== Arabidopsis thaliana Cytochrome P450, family 81, subfamily D, polypeptide 8 (CYP81D8) ==

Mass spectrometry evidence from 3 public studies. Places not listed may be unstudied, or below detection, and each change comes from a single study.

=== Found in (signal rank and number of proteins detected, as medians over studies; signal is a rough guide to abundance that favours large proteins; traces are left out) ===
* seed: #3400 of 7800 (1 study)
* whole plant: #6700 of 10000 (1 study)

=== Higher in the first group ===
* seeds of Arabidopsis thaliana accession Cvi-0 vs seeds of Arabidopsis thaliana accession Col-0 | Cvi-0 vs Col-0, imbibed seeds, polysomal fraction | 2.6× (n=3)